Homeobox protein Hox-B9 (Hoxb9) in Mus musculus

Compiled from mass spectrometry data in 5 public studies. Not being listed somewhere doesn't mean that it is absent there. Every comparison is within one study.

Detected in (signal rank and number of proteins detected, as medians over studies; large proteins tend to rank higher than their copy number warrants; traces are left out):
gastruloids: no. 1600 of 4400 (1 study)
mIMCD3 cells: no. 3300 of 5400 (1 study)
posterior presomitic mesoderm: no. 4200 of 7800 (1 study)
anterior presomitic mesoderm: no. 5000 of 7800 (1 study)
somites: no. 5000 of 7800 (1 study)

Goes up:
mouse embryonic stem cell-derived gastruloids; 120 h vs 0 h: quantified only in 120 h (n=3)
mouse embryonic stem cell-derived gastruloids; 96 h vs 0 h: quantified only in 96 h (n=3)

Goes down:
cytoplasmic fraction of bone marrow cells from INR leukemic mice co-cultured with bone marrow endothelial cells; Compound 27 Elovl1 inhibitor (5 days) vs vehicle: 1.9x (n=3)
mouse MBEC4 brain microvascular endothelial cells; low arginine vs normal arginine medium, both with DMSO: 2.5x (n=3)
mouse MBEC4 brain microvascular endothelial cells; low arginine vs normal arginine medium, both with GCN2iB: 2.7x (n=3)

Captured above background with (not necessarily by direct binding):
streptavidin pull-downs from mouse gastruloids expressing a p300 proximity-labelling fusion; biotin-labelled p300 proximity pull-down vs no-biotin control: 2.4x (n=3)

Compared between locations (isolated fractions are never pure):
FACS-sorted cells from mouse embryonic stem cell-derived gastruloids; GFP-positive vs reporter-negative cells: 1.6x lower (n=3)